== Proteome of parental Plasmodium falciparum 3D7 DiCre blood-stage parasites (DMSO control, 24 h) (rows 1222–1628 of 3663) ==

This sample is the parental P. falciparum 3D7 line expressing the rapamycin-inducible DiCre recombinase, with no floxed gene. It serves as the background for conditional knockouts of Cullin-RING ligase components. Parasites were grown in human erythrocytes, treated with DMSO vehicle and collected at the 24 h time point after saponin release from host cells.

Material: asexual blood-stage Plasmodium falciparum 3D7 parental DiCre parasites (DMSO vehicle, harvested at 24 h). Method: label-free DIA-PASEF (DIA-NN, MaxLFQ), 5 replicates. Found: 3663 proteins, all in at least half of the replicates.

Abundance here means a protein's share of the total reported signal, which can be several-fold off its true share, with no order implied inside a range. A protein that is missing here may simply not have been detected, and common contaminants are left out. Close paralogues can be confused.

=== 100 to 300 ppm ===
PF3D7_0307500 (Protein FAM33A); PF3D7_0527100 (Ubiquitin-conjugating enzyme E2 N, putative); PF3D7_0728800 (Uncharacterized protein); PF3D7_1148000 (Serine/threonine protein kinase, putative); PF3D7_1201100 (RESA-like protein with PHIST and DnaJ domains); PF3D7_1227700 (Uncharacterized protein); PF3D7_1241200 (Uncharacterized protein); PF3D7_1241900 (Tetratricopeptide repeat protein, putative); PF3D7_1342100 (Aconitate hydratase); PF3D7_1456700 (Armadillo repeat protein).

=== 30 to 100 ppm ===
ARG (Arginase); CDPK4 (Calcium-dependent protein kinase 4); ICP (Falstatin); LSM4 (U6 snRNA-associated Sm-like protein LSm4); LSM8 (U6 snRNA-associated Sm-like protein LSm8); MAL13P1.96 (Structural maintenance of chromosomes protein 2); MyoA (Myosin-A); PDEbeta (Dual 3',5'-cyclic-AMP and -GMP phosphodiesterase beta); PF08_0084 (U1 small nuclear ribonucleoprotein C); PF12 (Merozoite surface protein P12); PF14_0322 (Queuine tRNA-ribosyltransferase-like protein); PF3D7_0102500 (Erythrocyte binding antigen-181); PF3D7_0110400 (DNA-directed RNA polymerase II subunit RPB9, putative); PF3D7_0111400 (Uncharacterized protein); PF3D7_0112000 (TatD-like deoxyribonuclease); PF3D7_0115600 (Rifin); PF3D7_0204100 (Sel1 repeat-containing protein, putative); PF3D7_0207700 (Serine repeat antigen 4); PF3D7_0210200 (Uncharacterized protein PF3D7_0210200); PF3D7_0212100 (Transcription factor with AP2 domain(S)); PF3D7_0212900 (Arginyl-tRNA--protein transferase); PF3D7_0214400 (Protein LTV1 homolog); PF3D7_0215000 (Acyl-CoA synthetase); PF3D7_0215400 (Uncharacterized protein); PF3D7_0216400 (Vacuolar protein sorting-associated protein 45); PF3D7_0218200 (SUZ domain-containing protein, putative); PF3D7_0218400 (ATP-dependent RNA helicase DDX47, putative); PF3D7_0220600 (Exported protein (Hyp9)); PF3D7_0220800 (Cytoadherence linked asexual protein 2).
PF3D7_0222100 (Pfmc-2TM Maurer's cleft two transmembrane protein); PF3D7_0302100 (non-specific serine/threonine protein kinase); PF3D7_0303600 (Plasmoredoxin); PF3D7_0304500 (1-cys-glutaredoxin-like protein-1); PF3D7_0306100 (Uncharacterized protein); PF3D7_0310800 (Uncharacterized protein); PF3D7_0311300 (Phosphatidylinositol 3- and 4-kinase, putative); PF3D7_0313100 (Ubiquitin-protein ligase, putative); PF3D7_0315400 (Uncharacterized protein); PF3D7_0316900 (E3 ubiquitin-protein ligase, putative); PF3D7_0319700 (ABC transporter I family member 1, putative); PF3D7_0319900 (Uncharacterized protein); PF3D7_0321500 (Peptidase, putative); PF3D7_0322100 (mRNA 5'-phosphatase); PF3D7_0323000 (Translation machinery-associated protein 7, putative); PF3D7_0323500 (Survival motor neuron-like protein); PF3D7_0323800 (Uncharacterized protein); PF3D7_0403200 (Pre-mRNA splicing factor, putative); PF3D7_0403600 (Uncharacterized protein); PF3D7_0407800 (Protein CINCH); PF3D7_0409100 (U4/U6 small nuclear ribonucleoprotein PRP31, putative); PF3D7_0409500 (NAD(P)-binding protein, putative); PF3D7_0411100 (Mediator of RNA polymerase II transcription subunit 8, putative); PF3D7_0411900 (DNA polymerase); PF3D7_0412000 (LITAF-like zinc finger protein, putative); PF3D7_0414300 (Rab5-interacting protein, putative); PF3D7_0415400 (Coatomer subunit zeta); PF3D7_0416400 (histone acetyltransferase); PF3D7_0419400 (Oocyst capsule protein).
PF3D7_0419500 (Uncharacterized protein); PF3D7_0420400 (Ribosome-recycling factor); PF3D7_0424500 (non-specific serine/threonine protein kinase); PF3D7_0501100.2 (Heat shock protein 40, type II); PF3D7_0502400 (Merozoite surface protein 8); PF3D7_0504900 (PPPDE domain-containing protein); PF3D7_0505000 (MMS19-like protein, putative); PF3D7_0506100 (60S ribosomal subunit protein L24, putative); PF3D7_0506800 (Transcription factor 25, putative); PF3D7_0507800 (Uncharacterized protein); PF3D7_0509100 (Structural maintenance of chromosomes protein 4); PF3D7_0511200 (Stearoyl-CoA desaturase); PF3D7_0513100 (Apicomplexan specific coiled coil protein); PF3D7_0514900 (Uncharacterized protein); PF3D7_0516700 (Ubiquitin carboxyl-terminal hydrolase 2, putative); PF3D7_0519600 (Zinc finger protein, putative); PF3D7_0520200 (Mediator of RNA polymerase II transcription subunit 17, putative); PF3D7_0520800 (Uncharacterized protein); PF3D7_0521400 (SUN domain-containing protein); PF3D7_0522800 (Pre-mRNA-splicing factor BUD31, putative); PF3D7_0526500 (Suppressor of forked domain-containing protein); PF3D7_0526700 (Uncharacterized protein); PF3D7_0528700 (Peptidyl-prolyl cis-trans isomerase); PF3D7_0529500 (Cell cycle regulator protein, putative); PF3D7_0529900 (RING zinc finger protein, putative); PF3D7_0530100 (SNARE protein, putative); PF3D7_0530200 (Phosphoenolpyruvate/phosphate translocator); PF3D7_0603100 (RNA-binding protein, putative); PF3D7_0607400 (G-protein associated signal transduction protein, putative).
PF3D7_0611800 (Uncharacterized protein); PF3D7_0613700 (Syntaxin-binding protein, putative); PF3D7_0613800 (AP2 domain transcription factor, putative); PF3D7_0615400 (Ribonuclease, putative); PF3D7_0616300 (Uncharacterized protein); PF3D7_0617100 (AP-2 complex subunit alpha, putative); PF3D7_0618000 (CCAAT-box DNA binding protein subunit B); PF3D7_0618500 (L-lactate dehydrogenase); PF3D7_0619000.1 (FPL domain-containing protein); PF3D7_0619900 (Splicing factor 3A subunit 2, putative); PF3D7_0624400 (Uncharacterized protein); PF3D7_0625400 (Uncharacterized protein); PF3D7_0626100 (Oxidoreductase, short-chain dehydrogenase family, putative); PF3D7_0628600 (DNA methyltransferase 1-associated protein 1, putative); PF3D7_0629800 (Cullin-like protein, putative); PF3D7_0630300 (DNA-directed DNA polymerase); PF3D7_0630900 (ATP-dependent RNA helicase); PF3D7_0704300 (Uncharacterized protein); PF3D7_0704400 (Phosphoinositide-binding protein, putative); PF3D7_0704600 (HECT-type E3 ubiquitin transferase); PF3D7_0705500 (phosphoinositide 5-phosphatase); PF3D7_0708300 (non-specific serine/threonine protein kinase); PF3D7_0709100 (Cg1 protein); PF3D7_0709500 (Uncharacterized protein); PF3D7_0710700 (Uncharacterized protein); PF3D7_0711700 (Erythrocyte membrane protein 1, PfEMP1); PF3D7_0715600 (GTP-binding translation elongation factor tu family protein, putative); PF3D7_0716100 (Protein SDA1, putative); PF3D7_0717400 (Queuine tRNA-ribosyltransferase, putative).
PF3D7_0717900 (Thioredoxin-like protein); PF3D7_0719300 (Actin-related protein, putative); PF3D7_0720700 (Phosphoinositide-binding protein, putative); PF3D7_0722500 (Pre-mRNA-splicing factor CWC15, putative); PF3D7_0722600 (U3 small nucleolar RNA-associated protein 7, putative); PF3D7_0723400 (Uncharacterized protein); PF3D7_0724100 (Uncharacterized protein); PF3D7_0726400 (Uncharacterized protein); PF3D7_0729100 (Allantoicase domain-containing protein); PF3D7_0729300 (60S ribosomal export protein NMD3, putative); PF3D7_0729400 (Ribosome biogenesis protein BRX1, putative); PF3D7_0730200 (AP complex subunit beta); PF3D7_0731100 (EMP1-trafficking protein); PF3D7_0801500 (Nucleolar protein 10, putative); PF3D7_0802300 (Periodic tryptophan protein 2, putative); PF3D7_0802400 (Uncharacterized protein); PF3D7_0804800 (Peptidyl-prolyl cis-trans isomerase); PF3D7_0804900 (GTPase-activating protein, putative); PF3D7_0805500 (Uncharacterized protein); PF3D7_0808100 (AP-3 complex subunit delta, putative); PF3D7_0808300 (Ubiquitin regulatory protein, putative); PF3D7_0810300 (Protein phosphatase PPM5, putative); PF3D7_0810500 (protein-serine/threonine phosphatase); PF3D7_0811300 (CCR4-associated factor 1); PF3D7_0811500 (Histone-arginine methyltransferase CARM1, putative); PF3D7_0812100 (Proteasome activator complex subunit 4, putative); PF3D7_0813000 (Uncharacterized protein); PF3D7_0813200 (Nuclear migration protein nudC); PF3D7_0818500 (Zinc finger protein, putative).
PF3D7_0818700 (DNA helicase, putative); PF3D7_0818800 (U3 small nucleolar ribonucleoprotein protein IMP4, putative); PF3D7_0819100 (BRIX domain, putative); PF3D7_0820200 (CDP-diacylglycerol--glycerol-3-phosphate 3-phosphatidyltransferase); PF3D7_0820500 (Protein transport protein YIF1, putative); PF3D7_0820700 (2-oxoglutarate dehydrogenase E1 component); PF3D7_0822800 (U5 small nuclear ribonucleoprotein 40 kDa protein, putative); PF3D7_0823100 (RWD domain-containing protein, putative); PF3D7_0824200 (Uncharacterized protein); PF3D7_0824800 (Uncharacterized protein); PF3D7_0824900 (Uncharacterized protein); PF3D7_0825500 (Protein KRI1, putative); PF3D7_0827000 (ATP-dependent RNA helicase DBP10, putative); PF3D7_0827300 (Uncharacterized protein); PF3D7_0828300 (Uncharacterized protein); PF3D7_0830300 (Sporozoite invasion-associated protein 2); PF3D7_0831600 (Cytoadherence linked asexual protein 8); PF3D7_0901800 (Uncharacterized protein); PF3D7_0903300 (Uncharacterized protein); PF3D7_0903500 (Nucleoporin NUP138, putative); PF3D7_0904100 (AP-4 complex subunit epsilon, putative); PF3D7_0904600 (Ubiquitin specific protease, putative); PF3D7_0906100 (Vacuolar protein sorting-associated protein 46, putative); PF3D7_0907000 (Uncharacterized protein); PF3D7_0908000 (Plasma membrane protein 1, putative); PF3D7_0910400 (Selenide water dikinase, putative); PF3D7_0911800 (Uncharacterized protein); PF3D7_0916500 (Ubiquitin fusion degradation protein 1); PF3D7_0917000 (Merozoite organizing protein).
PF3D7_0920900 (U4/U6 snRNA-associated-splicing factor, putative); PF3D7_0921200 (Uncharacterized protein); PF3D7_0921800 (Ribosome production factor 1, putative); PF3D7_0924400 (Uncharacterized protein); PF3D7_0927100 (Uncharacterized protein); PF3D7_0927300 (Fumarate hydratase); PF3D7_0929000 (Transcription initiation factor TFIID subunit 7, putative); PF3D7_0930600.1 (Peptidyl-prolyl cis-trans isomerase); PF3D7_0933200 (Calcyclin-binding protein, putative); PF3D7_1002700 (Uncharacterized protein); PF3D7_1003600 (Inner membrane complex protein 1c, putative); PF3D7_1004500 (Uncharacterized protein); PF3D7_1005500 (Regulator of nonsense transcripts 1, putative); PF3D7_1006500 (Uncharacterized protein); PF3D7_1008100 (Zinc finger protein, putative); PF3D7_1009400 (Zinc finger protein, putative); PF3D7_1010100 (PI31 domain-containing protein, putative); PF3D7_1011200.1 (BET1-like protein, putative); PF3D7_1012300 (Cytochrome b-c1 complex subunit 7, putative); PF3D7_1012700 (protein-serine/threonine phosphatase); PF3D7_1017000 (DNA polymerase); PF3D7_1017600 (Inhibitor of growth protein N-terminal histone-binding domain-containing protein); PF3D7_1018300 (Peptidase, putative); PF3D7_1020000 (RNA-binding protein 34, putative); PF3D7_1022000 (RNA-binding protein, putative); PF3D7_1022600 (Kelch protein K10); PF3D7_1023200 (Orotidine 5'-phosphate decarboxylase); PF3D7_1027400 (DNA-directed RNA polymerase II subunit RPB7, putative); PF3D7_1028300 (rRNA-processing protein EBP2, putative).
PF3D7_1029400 (LEM3/CDC50 family protein, putative); PF3D7_1030000 (Transcription elongation factor SPT4, putative); PF3D7_1032100 (mRNA-decapping enzyme subunit 1, putative); PF3D7_1033600 (Pre-mRNA-splicing factor CEF1, putative); PF3D7_1034400 (Succinate dehydrogenase [ubiquinone] flavoprotein subunit, mitochondrial); PF3D7_1034700 (ADP-ribosylation factor-like protein 1); PF3D7_1106200 (Uncharacterized protein); PF3D7_1107200 (CCZ1/INTU/HSP4 first Longin domain-containing protein); PF3D7_1107400 (DNA repair protein RAD51 homolog); PF3D7_1108000 (IWS1-like protein, putative); PF3D7_1110200 (Pre-mRNA-processing factor 6, putative); PF3D7_1110500 (Vacuolar protein sorting-associated protein 35); PF3D7_1110700 (Actin-like protein, putative); PF3D7_1113800 (Uncharacterized protein); PF3D7_1118400 (Haloacid dehalogenase-like hydrolase, putative); PF3D7_1119500 (AP-4 complex subunit mu, putative); PF3D7_1122100 (GPI transamidase component GPI16, putative); PF3D7_1122700 (Uncharacterized protein); PF3D7_1124000 (Endoplasmic reticulum oxidoreductin, putative); PF3D7_1125100 (ATP synthase F0 subunit b-like protein, putative); PF3D7_1125200 (Ubiquitin-like domain-containing protein); PF3D7_1125900 (XTBD domain-containing protein, putative); PF3D7_1127500 (Protein disulfide-isomerase, putative); PF3D7_1130500 (Conserved oligomeric Golgi complex subunit 2, putative); PF3D7_1133400 (Apical membrane antigen 1); PF3D7_1133900 (Uncharacterized protein); PF3D7_1134200 (Ribosomal RNA-processing protein 12-like conserved domain-containing protein); PF3D7_1135100 (Protein phosphatase PPM8, putative); PF3D7_1136600 (Uncharacterized protein).
PF3D7_1138800 (WD repeat-containing protein, putative); PF3D7_1139900 (ER membrane protein complex subunit 8, putative); PF3D7_1141300 (PH domain-containing protein); PF3D7_1141700 (OTU domain-containing protein, putative); PF3D7_1142400 (coproporphyrinogen oxidase); PF3D7_1142700 (Methyltransferase, putative); PF3D7_1147700 (ATP synthase subunit delta, mitochondrial, putative); PF3D7_1201500 (GPN-loop GTPase 1); PF3D7_1202600 (Ribosome quality control complex subunit 2); PF3D7_1203200 (Signal recognition particle 14 kDa protein); PF3D7_1205700 (hydroxyacylglutathione hydrolase); PF3D7_1206600 (DNA-directed RNA polymerase subunit beta); PF3D7_1206700 (Eukaryotic translation initiation factor 5, putative); PF3D7_1207000 (Uncharacterized protein); PF3D7_1207100 (Small subunit rRNA processing factor, putative); PF3D7_1208600 (Mitochondrial import inner membrane translocase subunit); PF3D7_1210100 (Syntaxin, Qa-SNARE family); PF3D7_1211200 (Uncharacterized protein); PF3D7_1213200 (Mediator of RNA polymerase II transcription subunit 18, putative); PF3D7_1213900 (Translation initiation factor eIF2B subunit epsilon); PF3D7_1214400 (ER membrane protein complex subunit 6); PF3D7_1217200 (Multiple RNA-binding domain-containing protein 1, putative); PF3D7_1217900 (PPPDE peptidase domain-containing protein, putative); PF3D7_1218300 (AP-2 complex subunit mu, putative); PF3D7_1219600 (Phospholipid-transporting ATPase); PF3D7_1220100 (Pre-mRNA-processing factor 17); PF3D7_1221000 (Histone-lysine N-methyltransferase, H3 lysine-4 specific); PF3D7_1221900 (Uncharacterized protein); PF3D7_1225200 (SANT domain-containing protein).
PF3D7_1225500 (Small subunit rRNA processing factor, putative); PF3D7_1226400 (Mic1 domain-containing protein); PF3D7_1228800 (WD repeat-containing protein, putative); PF3D7_1230800 (Pre-mRNA-splicing regulator, putative); PF3D7_1231600 (RNA helicase); PF3D7_1232200 (Dihydrolipoyl dehydrogenase); PF3D7_1233600 (RING-type E3 ubiquitin transferase); PF3D7_1234600 (Protein TOC75, putative); PF3D7_1235500 (mRNA methyltransferase, putative); PF3D7_1236000 (Vesicle transport v-SNARE protein VTI1, putative); PF3D7_1237000 (SUMO-activating enzyme subunit); PF3D7_1237800 (Ubiquitin-like modifier HUB1, putative); PF3D7_1238600 (Sphingomyelin phosphodiesterase); PF3D7_1239200 (AP2 domain transcription factor, putative); PF3D7_1242900 (Mitochondrial import inner membrane translocase subunit); PF3D7_1249300 (Protein phosphatase PPM4, putative); PF3D7_1249500 (Protein CutA, putative); PF3D7_1249800 (THO complex subunit 2, putative); PF3D7_1250700 (Transcription initiation factor IIA subunit 2, putative); PF3D7_1253400 (Acyl-CoA synthetase); PF3D7_1304300 (Uncharacterized protein); PF3D7_1305000 (MCL1 domain-containing protein, putative); PF3D7_1306900 (U1 small nuclear ribonucleoprotein A, putative); PF3D7_1308900 (mRNA-decapping enzyme 2, putative); PF3D7_1309700 (Vacuolar protein sorting-associated protein 18, putative); PF3D7_1311200 (Alternative splicing regulator, putative); PF3D7_1313800 (Uncharacterized protein); PF3D7_1315000 (Uncharacterized protein); PF3D7_1315300 (Uncharacterized protein).
PF3D7_1315600 (CDP-diacylglycerol--inositol 3-phosphatidyltransferase); PF3D7_1316100 (Kinase); PF3D7_1316600 (choline-phosphate cytidylyltransferase); PF3D7_1317300 (RRM domain-containing protein); PF3D7_1317700 (Uncharacterized protein); PF3D7_1317900 (Nucleolar complex protein 4, putative); PF3D7_1319400 (Uncharacterized protein); PF3D7_1322200 (TOG domain-containing protein); PF3D7_1323900 (Protein BCP1, putative); PF3D7_1324400 (PRELI domain-containing protein, putative); PF3D7_1328400 (DUF1279 domain-containing protein); PF3D7_1328500 (Alpha/beta-hydrolase, putative); PF3D7_1329300 (Chromatin assembly factor 1 subunit B, putative); PF3D7_1329500 (Uncharacterized protein); PF3D7_1330300 (DnaJ protein, putative); PF3D7_1332000 (Syntaxin, Qa-SNARE family); PF3D7_1333700 (Histone H3-like centromeric protein CSE4); PF3D7_1337200 (1-deoxy-D-xylulose-5-phosphate synthase); PF3D7_1337300 (Exoribonuclease, putative); PF3D7_1338700 (Uncharacterized protein); PF3D7_1339300 (Uncharacterized protein); PF3D7_1344700 (Uncharacterized protein); PF3D7_1345600 (Inner membrane complex protein); PF3D7_1346500 (Uncharacterized protein); PF3D7_1352200 (U3 small nucleolar RNA-associated protein 15, putative); PF3D7_1352800 (Vacuolar fusion protein MON1, putative); PF3D7_1353700 (Reactive oxygen species modulator 1, putative); PF3D7_1354200 (Phosphoinositide phosphatase SAC1); PF3D7_1355700 (protein-serine/threonine phosphatase).
PF3D7_1356200 (Mitochondrial import inner membrane translocase subunit TIM23, putative); PF3D7_1358500 (Zinc finger protein, putative); PF3D7_1359000 (Uncharacterized protein); PF3D7_1360100 (RNA-binding protein, putative); PF3D7_1361000 (Protein arginine N-methyltransferase); PF3D7_1361600 (Fe-S assembly protein IscX, putative); PF3D7_1363400 (Polyubiquitin binding protein, putative); PF3D7_1365700 (SNARE associated Golgi protein, putative); PF3D7_1366400 (Rhoptry protein RHOP148); PF3D7_1367500 (NADH-cytochrome b5 reductase, putative); PF3D7_1368400 (Ribosomal protein L1, putative); PF3D7_1371900 (Uncharacterized protein); PF3D7_1404500 (rRNA biogenesis protein RRP5, putative); PF3D7_1406000 (RNA-binding protein 8A, putative); PF3D7_1407300 (Pre-mRNA-splicing factor 38B, putative); PF3D7_1407500 (Multifunctional methyltransferase subunit TRM112, putative); PF3D7_1409300 (DNA damage-inducible protein 1, putative); PF3D7_1411500 (MI domain-containing protein); PF3D7_1412600 (Deoxyhypusine synthase); PF3D7_1412700 (AAA family ATPase, putative); PF3D7_1417700 (DEK-C domain-containing protein); PF3D7_1419000 (FHA domain-containing protein); PF3D7_1419400 (Uncharacterized protein); PF3D7_1421000 (DIX domain-containing protein, putative); PF3D7_1422400 (Nrap protein domain-containing protein); PF3D7_1425700 (Uncharacterized protein); PF3D7_1427400.2 (Uncharacterized protein); PF3D7_1429600 (Endoplasmic reticulum transmembrane protein); PF3D7_1431300 (Large subunit GTPase 1, putative).
PF3D7_1432700 (protein-L-isoaspartate(D-aspartate) O-methyltransferase); PF3D7_1433400 (Zinc finger protein, putative); PF3D7_1434000 (CCR4-associated factor 16, putative); PF3D7_1434500 (Midasin); PF3D7_1434700 (Mitochondrial import inner membrane translocase subunit TIM17, putative); PF3D7_1437400 (Pantothenate kinase 2, putative); PF3D7_1437700 (Succinyl-CoA ligase, putative); PF3D7_1439400 (Cytochrome b-c1 complex subunit Rieske, putative); PF3D7_1441100 (KS1 protein); PF3D7_1442900 (Protein transport protein SEC7, putative); PF3D7_1443400 (WD repeat-containing protein); PF3D7_1447400 (Uncharacterized protein); PF3D7_1447800 (Calponin homology domain-containing protein, putative); PF3D7_1448000 (U3 small nucleolar RNA-associated protein 12, putative); PF3D7_1448300 (Uncharacterized protein); PF3D7_1448400 (Ubiquitin-protein ligase, putative); PF3D7_1451900 (Ribosome biogenesis protein TSR1, putative); PF3D7_1452400 (Homeobox-containing protein); PF3D7_1452700 (U1 snRNP-associated protein, putative); PF3D7_1455200.1 (Methyltransferase, putative); PF3D7_1456500 (SCD domain-containing protein); PF3D7_1461200 (U3 small nucleolar ribonucleoprotein protein IMP3, putative); PF3D7_1461400 (MORN repeat protein, putative); PF3D7_1461600 (Splicing factor 3B subunit 2, putative); PF3D7_1462700 (Cytochrome c1, putative); PF3D7_1464500 (Uncharacterized protein); PF3D7_1465200 (Mediator of RNA polymerase II transcription subunit 4, putative); PF3D7_1468800 (Splicing factor U2AF large subunit, putative); PF3D7_1469200 (Shewanella-like protein phosphatase 1, putative).
PF3D7_1469300 (Pre-rRNA-processing protein PNO1, putative); PF3D7_1470600 (RAP protein, putative); PF3D7_1470700 (Asparagine-rich protein); PF3D7_1471000 (RNA 3'-terminal phosphate cyclase-like protein, putative); PF3D7_1472200 (histone deacetylase); PF3D7_1472300 (Intimal thickness related receptor IRP domain-containing protein); PF3D7_1472900 (Dihydroorotase, putative); PF3D7_1473700 (Nucleoporin NUP116/NSP116, putative); PF3D7_1475600 (Bromodomain protein, putative); PFC0810c (Uncharacterized protein PFC0810c); PFF0285c (Probable DNA repair protein RAD50); PFI0700c (tRNA (guanine(37)-N(1))-methyltransferase); PIP5K (Phosphatidylinositol 4-phosphate 5-kinase); PK4 (Eukaryotic translation initiation factor 2-alpha kinase PK4); PKG (cGMP-dependent protein kinase); prx (Peroxiredoxin); Q8I5Q6; RBM22 (Pre-mRNA-splicing factor RBM22 homolog); RTCB (RNA-splicing ligase RtcB homolog); UTP11 (Probable U3 small nucleolar RNA-associated protein 11).